Large ribosomal subunit protein uL4 C-terminal domain-containing protein (CHLRE_09g397697v5) in Chlamydomonas reinhardtii

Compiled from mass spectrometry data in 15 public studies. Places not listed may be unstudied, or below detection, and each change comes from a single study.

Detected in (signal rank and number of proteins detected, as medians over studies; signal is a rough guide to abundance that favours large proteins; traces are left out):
cultured cells — rank 49 of 2600 (11 studies, middle half 42 to 72)

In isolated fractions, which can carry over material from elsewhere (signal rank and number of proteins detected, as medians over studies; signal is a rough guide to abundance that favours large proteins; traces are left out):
cultured cells, membranes — rank 37 of 1800 (1 study)
cultured cells, nucleus — rank 21 of 460 (1 study)
cultured cells, thylakoids — rank 68 of 2200 (1 study)
culture medium — rank 83 of 450 (1 study)

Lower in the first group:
very low CO2 (24 h) vs high CO2, in wild type [Chlamydomonas reinhardtii CC-4349 cells grown photoautotrophically]: 1.6-fold (n=6)